## Phosphoglycerate mutase family protein (At3g60440) in Arabidopsis thaliana [AT3G60440]

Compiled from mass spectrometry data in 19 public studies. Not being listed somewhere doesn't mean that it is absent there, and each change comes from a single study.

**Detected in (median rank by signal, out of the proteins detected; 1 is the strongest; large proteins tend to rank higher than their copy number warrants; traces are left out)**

• seed	rank 2400 of 7800 (1 study)
• leaf	rank 1700 of 2900 (2 studies, 1400 to 2000)
• root	rank 2700 of 7100 (4 studies, 2300 to 3000)
• whole plant	rank 2300 of 4900 (3 studies, 2000 to 5400)
• seedling	rank 2800 of 6100 (5 studies, 1200 to 4100)
• shoot	rank 2800 of 6000 (3 studies, 2200 to 3300)
• cultured cells	rank 2400 of 3500 (1 study)

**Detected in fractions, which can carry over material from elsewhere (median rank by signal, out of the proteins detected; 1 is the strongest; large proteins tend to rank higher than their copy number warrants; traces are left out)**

• cell suspension culture, soluble fraction	rank 1300 of 6000 (1 study)

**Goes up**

• pNHP1 line vs wild type — leaves of 28-day-old Arabidopsis thaliana plants — 1.7-fold (n=3)
• pNHP2 line vs wild type — leaves of 28-day-old Arabidopsis thaliana plants — 1.8-fold (n=3)
• var1-1 mutant vs wild type, under cold stress at 12 °C — whole Arabidopsis thaliana plants — 1.6-fold (n=3)
• carbon starvation vs control with carbon — Arabidopsis thaliana Col-0 plants — 1.7-fold (n=4)

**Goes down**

• imbibed (48 h) vs after-ripened seeds, monosomal fraction — seeds of Arabidopsis thaliana accession Cvi-0 — quantified only in Cvi AR mono (n=3)